Protein content of 70S ribosome fractions from untreated wild-type Streptomyces coelicolor A3(2)

Wild-type Streptomyces coelicolor, a soil actinomycete and model antibiotic producer, was grown in liquid culture without antibiotic. Ribosomes were pelleted from cell lysates and separated on a sucrose gradient, and the 70S peak was pooled and analysed for its protein content.

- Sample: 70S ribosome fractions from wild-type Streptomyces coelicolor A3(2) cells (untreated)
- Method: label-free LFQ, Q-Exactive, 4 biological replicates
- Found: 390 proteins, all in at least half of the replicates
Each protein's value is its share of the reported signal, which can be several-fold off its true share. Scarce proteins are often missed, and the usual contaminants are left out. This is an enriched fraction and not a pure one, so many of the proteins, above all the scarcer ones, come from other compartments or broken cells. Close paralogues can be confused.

| Gene | Description | Share (ppm) | Seen in |
| --- | --- | --- | --- |
| rplB | Large ribosomal subunit protein uL2 | 42000 | 4/4 |
| rplJ | Large ribosomal subunit protein uL10 | 39000 | 4/4 |
| rpsA | Small ribosomal subunit protein bS1 | 35000 | 4/4 |
| rplI | Large ribosomal subunit protein bL9 | 34000 | 4/4 |
| rplL | Large ribosomal subunit protein bL12 | 33000 | 4/4 |
| rpsB | Small ribosomal subunit protein uS2 | 29000 | 4/4 |
| rplA | Large ribosomal subunit protein uL1 | 28000 | 4/4 |
| rpsC | Small ribosomal subunit protein uS3 | 26000 | 4/4 |
| rplR | Large ribosomal subunit protein uL18 | 25000 | 4/4 |
| rplC | Large ribosomal subunit protein uL3 | 25000 | 4/4 |
| rplM | Large ribosomal subunit protein uL13 | 24000 | 4/4 |
| rpsE | Small ribosomal subunit protein uS5 | 23000 | 4/4 |
| rplD | Large ribosomal subunit protein uL4 | 22000 | 4/4 |
| rspG | Small ribosomal subunit protein uS7 | 22000 | 4/4 |
| rpsL | Small ribosomal subunit protein uS12 | 21000 | 4/4 |
| rpsD | Small ribosomal subunit protein uS4 | 21000 | 4/4 |
| rpmC | Large ribosomal subunit protein uL29 | 21000 | 4/4 |
| rpsJ | Small ribosomal subunit protein uS10 | 21000 | 4/4 |
| rplW | Large ribosomal subunit protein uL23 | 20000 | 4/4 |
| rplF | Large ribosomal subunit protein uL6 | 20000 | 4/4 |
| rplS | Large ribosomal subunit protein bL19 | 20000 | 4/4 |
| rpsM | Small ribosomal subunit protein uS13 | 19000 | 4/4 |
| rplE | Large ribosomal subunit protein uL5 | 18000 | 4/4 |
| rpsI | Small ribosomal subunit protein uS9 | 18000 | 4/4 |
| rpsQ | Small ribosomal subunit protein uS17 | 18000 | 4/4 |
| rpsF | Small ribosomal subunit protein bS6 | 16000 | 4/4 |
| rplQ | Large ribosomal subunit protein bL17 | 15000 | 4/4 |
| rpsP | Small ribosomal subunit protein bS16 | 15000 | 4/4 |
| rpmB1 | Large ribosomal subunit protein bL28A | 15000 | 4/4 |
| rpsS | Small ribosomal subunit protein uS19 | 14000 | 4/4 |
| rplP | Large ribosomal subunit protein uL16 | 13000 | 4/4 |
| rplT | Large ribosomal subunit protein bL20 | 13000 | 4/4 |
| rpsR1 | Small ribosomal subunit protein bS18A | 12000 | 4/4 |
| rpoC | DNA-directed RNA polymerase subunit beta' | 12000 | 4/4 |
| rplN | Large ribosomal subunit protein uL14 | 11000 | 4/4 |
| rplO | Large ribosomal subunit protein uL15 | 11000 | 4/4 |
| rpsT | Small ribosomal subunit protein bS20 | 11000 | 4/4 |
| rplX | Large ribosomal subunit protein uL24 | 9700 | 4/4 |
| rpsK | Small ribosomal subunit protein uS11 | 9600 | 4/4 |
| pnp | Polyribonucleotide nucleotidyltransferase | 9500 | 4/4 |
| rpsH | Small ribosomal subunit protein uS8 | 8700 | 4/4 |
| rpoB | DNA-directed RNA polymerase subunit beta | 7800 | 4/4 |
| infB | Translation initiation factor IF-2 | 7700 | 4/4 |
| rplK | Large ribosomal subunit protein uL11 | 7400 | 4/4 |
| rpmE | Large ribosomal subunit protein bL31 | 7400 | 4/4 |
| rplU | Large ribosomal subunit protein bL21 | 7100 | 4/4 |
| rpmD | Large ribosomal subunit protein uL30 | 7000 | 4/4 |
| rpmF1 | Large ribosomal subunit protein bL32A | 6900 | 4/4 |
| rpmG2 | Large ribosomal subunit protein bL33B | 6700 | 4/4 |
| rpmA | Large ribosomal subunit protein bL27 | 6600 | 4/4 |
| rpmI | Large ribosomal subunit protein bL35 | 6600 | 4/4 |
| rplY | Large ribosomal subunit protein bL25 | 6400 | 4/4 |
| infC | Translation initiation factor IF-3 | 6100 | 4/4 |
| rplV | Large ribosomal subunit protein uL22 | 5900 | 4/4 |
| rpoA | DNA-directed RNA polymerase subunit alpha | 5000 | 4/4 |
| rpmJ1 | Large ribosomal subunit protein bL36A | 4100 | 4/4 |
| atpD | ATP synthase subunit beta | 3900 | 4/4 |
| SCO3974 | DUF5926 domain-containing protein | 3900 | 4/4 |
| rpsO | Small ribosomal subunit protein uS15 | 3800 | 4/4 |
| rpsZ | Small ribosomal subunit protein uS14B | 3700 | 4/4 |
| SCO1768 | Pseudouridine synthase | 3200 | 4/4 |
| atpA | ATP synthase subunit alpha | 2900 | 4/4 |
| SCO1511 | DUF349 domain-containing protein | 2700 | 4/4 |
| SCO1790 | Tetratricopeptide repeat protein | 2600 | 4/4 |
| rho | Transcription termination factor Rho | 2000 | 4/4 |
| jag | Jag | 1800 | 4/4 |
| SCO4096 | ATP-dependent RNA helicase | 1800 | 4/4 |
| SCO6454 | Nickel import system ATP-binding protein NikD | 1800 | 3/4 |
| SCO6743 | Transcriptional accessory protein | 1600 | 4/4 |
| SCO1651 | tRNA (adenine(58)-N(1))-methyltransferase TrmI | 1500 | 4/4 |
| bldKB | BldKB, putative ABC transport system lipoprotein | 1500 | 4/4 |
| SCO4470 | Phosphoglycerate mutase | 1400 | 4/4 |
| SCO4885 | Lipoprotein | 1400 | 4/4 |
| prfB | Peptide chain release factor 2 | 1400 | 4/4 |
| smpB | SsrA-binding protein | 1300 | 4/4 |
| rsfS | Ribosomal silencing factor RsfS | 1300 | 4/4 |
| infA | Translation initiation factor IF-1 | 1200 | 4/4 |
| mreB | Cell shape-determining protein MreB | 1200 | 4/4 |
| atpG | ATP synthase gamma chain | 1100 | 4/4 |
| SCO5477 | Oligopeptide-binding lipoprotein | 1000 | 4/4 |
| atpH | ATP synthase subunit delta | 940 | 4/4 |
| SCO3092 | Oxidoreductase | 920 | 4/4 |
| SCO5178 | Probable adenylyltransferase/sulfurtransferase MoeZ | 900 | 4/4 |
| malE | Maltose-binding protein | 860 | 4/4 |
| SCO6334 | Transcriptional regulator | 780 | 2/4 |
| atpF | ATP synthase subunit b | 770 | 4/4 |
| khpA | RNA-binding protein KhpA | 770 | 4/4 |
| SCO1152 | Helicase | 770 | 4/4 |
| ffh | Signal recognition particle protein | 750 | 4/4 |
| tig | Trigger factor | 630 | 4/4 |
| prfA | Peptide chain release factor 1 | 610 | 4/4 |
| SCO2599 | Ribonuclease E | 590 | 4/4 |
| rnj | Ribonuclease J | 560 | 4/4 |
| SCO1512 | Uncharacterized protein | 560 | 4/4 |
| tuf1 | Elongation factor Tu-1 | 540 | 4/4 |
| SCO2594 | Exopolysaccharide phosphotransferase SCO2594 | 530 | 4/4 |
| groEL2 | Chaperonin GroEL 2 | 500 | 4/4 |
| SCO2137 | RNA-binding protein | 500 | 4/4 |
| SCO2532 | PhoH-like protein | 470 | 4/4 |
| psd | Phosphatidylserine decarboxylase proenzyme | 470 | 4/4 |
| SCO2952 | Helicase protein | 460 | 4/4 |
| dhsA | Succinate dehydrogenase flavoprotein subunit | 440 | 4/4 |
| SCO5166 | RNA helicase | 420 | 4/4 |
| topA | DNA topoisomerase 1 | 410 | 4/4 |
| hup2 | DNA-binding protein HU 2 | 390 | 4/4 |
| SCO5901 | Uncharacterized RNA methyltransferase SCO5901 | 370 | 4/4 |
| SCO4559 | Electron transfer oxidoreductase | 350 | 4/4 |
| SCO1655 | Lipoprotein oligopeptide binding protein | 350 | 4/4 |
| SCO4934 | Lipoprotein | 350 | 4/4 |
| rsgA | Small ribosomal subunit biogenesis GTPase RsgA | 340 | 4/4 |
| SCO1123 | Uncharacterized protein | 320 | 4/4 |
| rnc | Ribonuclease 3 | 320 | 4/4 |
| ftsH | ATP-dependent zinc metalloprotease FtsH | 310 | 4/4 |
| fusA | Elongation factor G 1 | 310 | 4/4 |
| SCO3732 | DEAD-box RNA helicase | 290 | 4/4 |
| bkdC1 | Dihydrolipoamide acetyltransferase component of pyruvate dehydrogenase complex | 290 | 4/4 |
| dnaK | Chaperone protein DnaK | 280 | 4/4 |
| qcrA | Cytochrome bc1 complex Rieske iron-sulfur subunit | 270 | 4/4 |
| obg | GTPase Obg | 270 | 4/4 |
| SCO4236 | tRNA/rRNA methyltransferase | 270 | 4/4 |
| groEL1 | Chaperonin GroEL 1 | 260 | 4/4 |
| SCO6225 | Secreted protein | 260 | 4/4 |
| SCO6644 | Solute-binding lipoprotein | 250 | 4/4 |
| SCO2196 | Integral membrane protein | 240 | 4/4 |
| pyrD | Dihydroorotate dehydrogenase (quinone) | 230 | 4/4 |
| relA | GTP pyrophosphokinase | 230 | 4/4 |
| SCO5566 | ATP-dependent DNA helicase RecG | 230 | 3/4 |
| SCO3966 | Secreted protein | 230 | 4/4 |
| SCO5738 | Uncharacterized zinc protease SCO5738 | 220 | 4/4 |
| SCO2184 | Transcriptional regulator | 220 | 4/4 |
| SCO6019 | Uncharacterized protein | 210 | 4/4 |
| SCO3582 | Secreted protein | 210 | 4/4 |
| SCO4253 | Phage tail sheath family protein | 200 | 4/4 |
| ctaC | Probable cytochrome c oxidase subunit 2 | 200 | 4/4 |
| menG | Demethylmenaquinone methyltransferase | 190 | 4/4 |
| SCO3375 | Lsr2-like protein | 190 | 4/4 |
| dhsB | Succinate dehydrogenase iron-sulfur subunit | 190 | 4/4 |
| SCO3967 | Conserved hypothetical membrane protein | 180 | 4/4 |
| SCO3862 | Membrane protein | 180 | 4/4 |
| cvnA1 | histidine kinase | 180 | 4/4 |
| SCO2067 | Membrane protein | 170 | 4/4 |
| uvrA | UvrABC system protein A | 170 | 4/4 |
| SCO2125 | Endonuclease/exonuclease/phosphatase domain-containing protein | 160 | 4/4 |
| SCO4199 | Heparin-binding hemagglutinin | 160 | 4/4 |
| SCO1073 | Hydrogenase | 140 | 4/4 |
| hpf | Ribosome hibernation promoting factor | 140 | 4/4 |
| trmB | tRNA (guanine-N(7)-)-methyltransferase | 140 | 4/4 |
| SCO6009 | Solute-binding protein | 130 | 4/4 |
| cvnA2 | histidine kinase | 130 | 4/4 |
| accA2 | biotin carboxylase | 130 | 4/4 |
| SCO1975 | Uridine kinase | 130 | 4/4 |
| SCO2132 | phosphatidyl-myo-inositol dimannoside synthase | 130 | 4/4 |
| bkdB1 | Branched-chain alpha keto acid dehydrogenase E1 beta subunit | 130 | 4/4 |
| SCO2168 | PspA/IM30 family protein | 130 | 4/4 |
| SCO5748 | Circadian input-output histidine kinase CikA | 120 | 4/4 |
| hrdB | RNA polymerase principal sigma factor HrdB | 120 | 4/4 |
| hrpA | RNA helicase | 120 | 4/4 |
| gatB | Aspartyl/glutamyl-tRNA(Asn/Gln) amidotransferase subunit B | 120 | 4/4 |
| SCO6451 | Substrate binding protein | 120 | 4/4 |
| gluB | Glutamate binding protein | 120 | 4/4 |
| SCO1423 | Glycosyl transferase | 120 | 4/4 |
| SCO2589 | Glycosyl transferase | 110 | 4/4 |
| SCO1631 | Probable helicase HelY | 110 | 4/4 |
| der | GTPase Der | 110 | 4/4 |
| hup1 | DNA-binding protein HU 1 | 110 | 4/4 |
| SCO2837 | Secreted protein | 110 | 4/4 |
| SCO2590 | Glycosyltransferase | 110 | 4/4 |
| opuAA | Glycine betaine transport ATP-binding protein | 110 | 4/4 |
| bldKE | Peptide transport system ATP-binding subunit | 100 | 4/4 |
| SCO5479 | Oligopeptide ABC transporter ATP-binding protein | 100 | 4/4 |
| acpP | Acyl carrier protein | 99 | 4/4 |
| SCO2317 | Methyltransferase | 94 | 4/4 |
| SCO6776 | Metallo-beta-lactamase domain-containing protein | 93 | 4/4 |
| pepA | Probable cytosol aminopeptidase | 93 | 4/4 |
| SCO5519 | proline dehydrogenase | 92 | 4/4 |
| SCO1557 | Lipoprotein | 91 | 4/4 |
| SCO5552 | Regulator | 90 | 4/4 |
| bldKD | BldKD, putative ABC transporter intracellular ATPase subunit | 89 | 4/4 |
| SCO4475 | Cytochrome biogenesis related protein | 87 | 4/4 |
| SCO3196 | Fructose-specific permease | 87 | 4/4 |
| ctaD1 | Probable cytochrome c oxidase subunit 1-alpha | 86 | 4/4 |
| SCO3845 | Serine/threonine protein phosphatase PstP | 85 | 4/4 |
| SCO2321 | Secreted protein | 84 | 4/4 |
| dxs2 | 1-deoxy-D-xylulose-5-phosphate synthase 2 | 83 | 4/4 |
| SCO4033 | Membrane protein | 83 | 4/4 |
| SCO4498 | Proton transport protein | 82 | 4/4 |
| SCO4913 | Aldehyde dehydrogenase | 78 | 4/4 |
| ftsE | Cell division ATP-binding protein FtsE | 76 | 4/4 |
| SCO5661 | GP-PDE domain-containing protein | 76 | 4/4 |
| SCO1951 | Putative gluconeogenesis factor | 76 | 4/4 |
| SCO3901 | Secreted penicillin-binding protein | 74 | 4/4 |
| atpC | ATP synthase epsilon chain | 73 | 4/4 |
| qcrC | Cytochrome bc1 complex cytochrome c subunit | 70 | 4/4 |
| SCO7081 | Phospholipase | 68 | 4/4 |
| thrA | Homoserine dehydrogenase | 67 | 4/4 |
| pdhL | Dihydrolipoyl dehydrogenase | 67 | 4/4 |
| SCO5857 | FAD-dependent oxidoreductase | 65 | 4/4 |
| SCO2887 | Membrane protein | 64 | 4/4 |
| SCO1759 | Transferase | 64 | 4/4 |
| SCO5558 | Acyltransferase | 62 | 4/4 |
| gcvP | Glycine dehydrogenase (decarboxylating) | 57 | 4/4 |
| SCO2600 | DUF2344 domain-containing protein | 56 | 4/4 |
| cvnA13 | histidine kinase | 55 | 4/4 |
| SCO6224 | Secreted protein | 55 | 4/4 |
| SCO4013 | Peptidoglycan D,D-transpeptidase PbpA | 54 | 4/4 |
| SCO5281 | Multifunctional 2-oxoglutarate metabolism enzyme | 52 | 4/4 |
| SCO4286 | Solute-binding protein (Putative secreted protein) | 52 | 4/4 |
| SCO4912 | Aldehyde dehydrogenase | 52 | 4/4 |
| SCO1857 | Bifunctional protein (CbiGH) | 50 | 4/4 |
| bkdA1 | Branched-chain alpha keto acid dehydrogenase E1 alpha subunit | 50 | 4/4 |
| SCO1085 | Acyltransferase | 49 | 4/4 |
| pdxS | Pyridoxal 5'-phosphate synthase subunit PdxS | 49 | 4/4 |
| SCO5813 | Uncharacterized protein | 48 | 4/4 |
| SCO3857 | Regulatory protein | 48 | 4/4 |
| SCO3897 | Uncharacterized protein | 48 | 4/4 |
| SCO0621 | Rhodanese domain-containing protein | 47 | 4/4 |
| SCO3844 | Secreted protein | 47 | 4/4 |
| SCO2164 | Integral membrane efflux protein | 46 | 4/4 |
| SCO0736 | Secreted protein | 45 | 4/4 |
| SCO5241 | DAGKc domain-containing protein | 45 | 4/4 |
| glmS | Glutamine--fructose-6-phosphate aminotransferase [isomerizing] | 45 | 4/4 |
| cobD | Cobalamin biosynthesis protein CobD | 44 | 4/4 |
| sihF | Integration host factor | 44 | 4/4 |
| SCO2461 | Secreted protein | 43 | 4/4 |
| serA | D-3-phosphoglycerate dehydrogenase | 42 | 4/4 |
| SCO5204 | UPF0182 protein SCO5204 | 42 | 4/4 |
| msiK | Diacetylchitobiose uptake system ATP-binding protein MsiK | 42 | 4/4 |
| gap | Glyceraldehyde-3-phosphate dehydrogenase | 42 | 4/4 |
| SCO5480 | Oligopeptide ABC transporter ATP-binding protein | 41 | 4/4 |
| opuABC | Glycine betaine transport system permease protein | 41 | 4/4 |
| SCO1122 | Regulatory protein | 40 | 4/4 |
| SCO3397 | Integral membrane lysyl-tRNA synthetase | 40 | 4/4 |
| SCO5500 | Membrane protein | 40 | 4/4 |
| ftsY | Signal recognition particle receptor FtsY | 39 | 4/4 |
| SCO2275 | Lipoprotein | 38 | 4/4 |
| SCO1472 | Conserved hypothetical Sun-family protein SCL6.29c | 38 | 4/4 |
| SCO3848 | Probable serine/threonine-protein kinase SCO3848 | 38 | 4/4 |
| clpP1 | ATP-dependent Clp protease proteolytic subunit 1 | 37 | 4/4 |
| eno1 | Enolase 1 | 37 | 4/4 |
| glnA | Glutamine synthetase | 36 | 4/4 |
| SCO6010 | Probable ABC-transport system ATP binding protein | 36 | 4/4 |
| pheT | Phenylalanine--tRNA ligase beta subunit | 36 | 4/4 |
| SCO3566 | Hydrolase | 36 | 4/4 |
| SCO2780 | Secreted protein | 36 | 4/4 |
| pyk2 | Pyruvate kinase | 35 | 4/4 |
| tktA1 | Transketolase | 35 | 4/4 |
| SCO0996 | Lipoprotein | 35 | 4/4 |
| sucC1 | Succinate--CoA ligase [ADP-forming] subunit beta 1 | 35 | 4/4 |
| pkaH | non-specific serine/threonine protein kinase | 34 | 4/4 |
| SCO6756 | Glycosyltransferase | 33 | 4/4 |
| SCO5520 | L-glutamate gamma-semialdehyde dehydrogenase | 33 | 4/4 |
| SCO5039 | Penicillin-binding protein | 32 | 4/4 |
| SCO1991 | RNA-binding S4 domain-containing protein | 31 | 4/4 |
| SCO6752 | Integral membrane transferase | 31 | 4/4 |
| atrA | Periplasmic binding protein | 31 | 4/4 |
| sacA | Aconitate hydratase | 29 | 4/4 |
| SCO4914 | Deoxyribose-phosphate aldolase | 29 | 4/4 |
| lepA | Elongation factor 4 | 29 | 4/4 |
| SCO2592 | Exopolysaccharide phosphotransferase SCO2592 | 28 | 4/4 |
| SCO2105 | Transcriptional regulatory protein | 28 | 4/4 |
| murG | UDP-N-acetylglucosamine--N-acetylmuramyl-(pentapeptide) pyrophosphoryl-undecaprenol N-acetylglucosamine transferase | 28 | 4/4 |
| SCO1922 | ABC transporter ATP-binding subunit | 28 | 4/4 |
| cvnA10 | histidine kinase | 28 | 2/4 |
| SCO2593 | Uncharacterized protein | 28 | 4/4 |
| SCO4490 | Decarboxylase SCD69.10 | 28 | 4/4 |
| recA | Protein RecA | 28 | 4/4 |
| truA | tRNA pseudouridine synthase A | 27 | 4/4 |
| SCO2591 | Secreted protein | 27 | 4/4 |
| SCO5707 | DUF503 domain-containing protein | 27 | 4/4 |
| SCO4830 | Glycine betaine ABC transport system ATP-binding protein | 27 | 4/4 |
| rbpA | RNA polymerase-binding protein RbpA | 26 | 4/4 |
| rbfA | Ribosome-binding factor A | 26 | 4/4 |
| f42a | F42a | 26 | 4/4 |
| lnt | Apolipoprotein N-acyltransferase | 26 | 4/4 |
| sucD | Succinate--CoA ligase [ADP-forming] subunit alpha | 26 | 4/4 |
| SCO4850 | TetR-family transcriptional regulator | 25 | 4/4 |
| tsf | Elongation factor Ts | 25 | 4/4 |
| SCO7657 | Secreted protein | 25 | 4/4 |
| metN | Methionine import ATP-binding protein MetN | 25 | 4/4 |
| SCO6762 | Phytoene dehydrogenase | 25 | 4/4 |
| bldKC | BldKC, putative ABC transport system integral membrane protein | 25 | 4/4 |
| SCO4886 | Sugar ABC transporter ATP-binding protein | 25 | 4/4 |
| SCO1566 | Acyltransferase | 24 | 4/4 |
| SCO4328 | Lipoprotein | 24 | 4/4 |
| asd | Aspartate-semialdehyde dehydrogenase | 23 | 4/4 |
| SCO4407 | HTH arsR-type domain-containing protein | 23 | 4/4 |
| SCO4244 | Uncharacterized protein | 22 | 4/4 |
| SCO1806 | ABC transporter ATP-binding protein | 21 | 4/4 |
| SCO4278 | Prokaryotic-type class I peptide chain release factors domain-containing protein | 21 | 4/4 |
| SCO3301 | Secreted protein | 21 | 4/4 |
| SCO4246 | Gp5/Type VI secretion system Vgr protein OB-fold domain-containing protein | 20 | 4/4 |
| SCO2900 | Membrane protein | 20 | 4/4 |
| SCO0923 | succinate dehydrogenase | 20 | 4/4 |
| SCO3033 | Integral membrane regulatory protein | 19 | 4/4 |
| secA | Protein translocase subunit SecA | 19 | 4/4 |
| SCO5966 | Oxidase | 19 | 2/4 |
| rlmG | Ribosomal RNA large subunit methyltransferase G | 19 | 4/4 |
| atpB | ATP synthase subunit a | 19 | 4/4 |
| citA | Citrate synthase | 19 | 4/4 |
| gluA | ABC-type polar-amino-acid transporter | 19 | 4/4 |
| SCO3546 | Small secreted protein | 18 | 4/4 |
| SCO3007 | Winged helix-turn-helix domain-containing protein | 18 | 4/4 |
| SCO2004 | Formate dehydrogenase | 18 | 4/4 |
| SCO2616 | Membrane protein | 18 | 4/4 |
| SCO3322 | Membrane protein | 18 | 4/4 |
| nusA | Transcription termination/antitermination protein NusA | 17 | 4/4 |
| SCO6758 | ABC transporter ATP-binding component | 17 | 4/4 |
| SCO6257 | ABC transport system sugar binding lipoprotein | 17 | 4/4 |
| ahpC | Alkyl hydroperoxide reductase C | 17 | 3/4 |
| add2 | Adenosine deaminase 2 | 17 | 4/4 |
| SCO0608 | Regulatory protein | 16 | 4/4 |
| ppc | Phosphoenolpyruvate carboxylase | 16 | 4/4 |
| SCO3903 | Alanine racemase N-terminal domain-containing protein | 16 | 4/4 |
| dnaJ2 | Chaperone protein DnaJ 2 | 15 | 4/4 |
| rimP | Ribosome maturation factor RimP | 15 | 4/4 |
| idh | Isocitrate dehydrogenase [NADP] | 15 | 4/4 |
| SCO6754 | Glycerol dehydrogenase | 15 | 4/4 |
| SCO2077 | Cell wall synthesis protein Wag31 | 15 | 4/4 |
| SCO2897 | Probable secreted penicillin-binding protein | 15 | 4/4 |
| SCO1785 | Iron-siderophore uptake system ATP-binding component | 14 | 4/4 |
| SCO3089 | ABC transporter ATP-binding protein | 14 | 4/4 |
| SCO7399 | Possible binding-protein-dependent transport lipoprotein | 14 | 3/4 |
| aceE1 | Pyruvate dehydrogenase E1 component | 14 | 4/4 |
| SCO3895 | Membrane protein | 14 | 4/4 |
| SCO4944 | DNA-binding protein | 14 | 4/4 |
| SCO6405 | DNA recombinase | 13 | 4/4 |
| truB | tRNA pseudouridine synthase B | 13 | 4/4 |
| SCO5393 | ABC transporter ATP-binding subunit | 12 | 4/4 |
| SCO3261 | ATP-binding protein | 12 | 4/4 |
| SCO3407 | Zinc-dependent metalloprotease | 12 | 4/4 |
| inhA | Enoyl-[acyl-carrier-protein] reductase [NADH] | 12 | 4/4 |
| SCO5142 | Secreted protein | 12 | 3/4 |
| rsmG | Ribosomal RNA small subunit methyltransferase G | 12 | 4/4 |
| yidC | Membrane protein insertase YidC | 12 | 2/4 |
| SCO5172 | Hydrolase | 12 | 4/4 |
| SCO4252 | Phage tail protein | 12 | 4/4 |
| SCO5203 | Uncharacterized protein | 12 | 4/4 |
| SCO3841 | DUF2252 domain-containing protein | 11 | 4/4 |
| cysA | Sulfurtransferase | 11 | 4/4 |
| SCO3045 | Secreted protein | 11 | 4/4 |
| rnhA | Ribonuclease HI | 11 | 4/4 |
| SCO1526 | Acyltransferase | 11 | 4/4 |
| SCO1771 | Uncharacterized protein | 11 | 4/4 |
| pyrG | CTP synthase | 10 | 4/4 |
| SCO4957 | Membrane protein | 10 | 4/4 |
| SCO4909 | ATP-binding protein | 10 | 4/4 |
| SCO3767 | Co-chaperone DjlA N-terminal domain-containing protein | 10 | 4/4 |
| SCO4256 | Hydrolytic protein | 10 | 4/4 |
| SCO4849 | Integral membrane protein | 10 | 4/4 |
| SCO2015 | Nucleotidase | 10 | 4/4 |
| ettA | Energy-dependent translational throttle protein EttA | 9.9 | 4/4 |
| SCO3024 | Transport protein | 9.8 | 4/4 |
| SCO2318 | Glycosyl transferase | 9.6 | 4/4 |
| SCO5798 | Secreted protein | 9.5 | 4/4 |
| SCO0922 | Reductase iron-sulfur protein | 9.4 | 4/4 |
| SCO3091 | Cyclopropane-fatty-acyl-phospholipid synthase | 9.4 | 3/4 |
| nagE2 | PTS system N-acetylglucosamine-specific EIIC component | 9.1 | 4/4 |
| SCO7718 | Uncharacterized protein | 9.1 | 4/4 |
| cobN | Cobalamin biosynthesis protein | 9 | 4/4 |
| SCO6759 | Phytoene synthase | 8.9 | 4/4 |
| SCO4076 | LSR2-like protein | 8.8 | 3/4 |
| SCO4651 | Putative lipoprotein SCO4651 | 8.8 | 3/4 |
| SCO6449 | Dehydrogenase | 8.7 | 4/4 |
| SCO1661 | Glycerol-3-phosphate dehydrogenase | 8.4 | 3/4 |
| SCO4509 | WXG100 family type VII secretion target | 8.4 | 4/4 |
| SCO0298 | LysR-family transcriptional regulator | 8.2 | 4/4 |
| SCO3184 | Penicillin acylase | 8 | 4/4 |
| cypH | Peptidyl-prolyl cis-trans isomerase | 8 | 4/4 |
| cobQ | Cobyric acid synthase | 7.9 | 4/4 |
| SCO7200 | Nitroreductase family deazaflavin-dependent oxidoreductase | 7.1 | 4/4 |
| SCO2962 | Bi-functional transferase/deacetylase | 7 | 4/4 |
| carB | Carbamoyl phosphate synthase large chain | 6.8 | 4/4 |
| SCO4128 | Membrane protein | 6.6 | 4/4 |
| pkaA | Serine/threonine-protein kinase PkaA | 5.9 | 4/4 |
| zwf | Glucose-6-phosphate 1-dehydrogenase | 5.2 | 4/4 |
| thrB | Homoserine kinase | 5.1 | 4/4 |
| SCO4746 | Lipase | 5 | 4/4 |
| SCO0427 | Hydrolase | 4.9 | 4/4 |
| SCO5822 | DNA topoisomerase (ATP-hydrolyzing) | 4.7 | 4/4 |
| SCO2892 | Secreted protein | 4.4 | 3/4 |
| cobT | Nicotinate-nucleotide--dimethylbenzimidazole phosphoribosyltransferase | 4 | 4/4 |
| SCO2463 | ABC transporter | 3.4 | 4/4 |
| ftsZ | Cell division protein FtsZ | 3 | 3/4 |
| SCO3262 | HNH nuclease domain-containing protein | 3 | 4/4 |
| hflX | GTPase HflX | 2.8 | 4/4 |
| mutM | Formamidopyrimidine-DNA glycosylase | 2.8 | 3/4 |
| SCO4198 | DNA-binding protein | 2.4 | 3/4 |
| SCO4764 | Dehydrogenase | 2.4 | 2/4 |
| rimM | Ribosome maturation factor RimM | 2.2 | 4/4 |
| SCO6994 | CHAT domain-containing protein | 1 | 2/4 |

Proteins of both ribosomal subunits fill the top of the list, led by uL2, uL10, bS1, bL9 and the stalk protein bL12. RNA polymerase beta and beta' subunits, polynucleotide phosphorylase and initiation factor IF-2 also rank high; large complexes like these can co-sediment with 70S ribosomes in a sucrose gradient.